MSMEG_5004 DNA repair exonuclease, Mycolicibacterium smegmatis

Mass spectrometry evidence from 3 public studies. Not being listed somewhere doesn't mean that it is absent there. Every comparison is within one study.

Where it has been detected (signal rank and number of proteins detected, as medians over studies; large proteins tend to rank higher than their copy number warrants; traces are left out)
  cultured cells; rank 640 of 3600 (3 studies, 600 to 1500)

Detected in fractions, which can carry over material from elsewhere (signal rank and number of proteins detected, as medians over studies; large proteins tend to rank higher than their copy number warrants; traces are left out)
  cultured cells, ribosomes; rank 640 of 3100 (1 study)

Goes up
  heat shock 45 °C for 3 h vs 37 °C, wild type, in Mycolicibacterium smegmatis MC2 155 cultures grown in 7H9 medium: 2.5-fold (n=3)

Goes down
  altRP complement vs ΔaltRP mutant, both zinc-limited, in Mycolicibacterium smegmatis mc2155 altRP deletion mutant complemented with altRP in trans cultures vs Mycolicibacterium smegmatis mc2155 altRP operon deletion mutant cultures: quantified only in ΔaltRP zinc-limited (n=3)